**Candida albicans Zn(2+) transporter (ZRC1)**

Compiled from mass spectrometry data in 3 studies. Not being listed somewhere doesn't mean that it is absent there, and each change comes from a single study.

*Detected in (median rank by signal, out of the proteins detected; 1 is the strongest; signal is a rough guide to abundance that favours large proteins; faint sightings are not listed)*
cultured cells: no. 2100 of 4300 (1 study)
bone marrow-derived macrophages (Mus musculus with Candida albicans): no. 4400 of 9300 (1 study)

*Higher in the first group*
Lee medium vs YNB minimal medium, in Candida albicans SC5314 cells: 2.3× (n=4)
Spider medium vs YNB minimal medium, in Candida albicans SC5314 cells: 2.5× (n=4)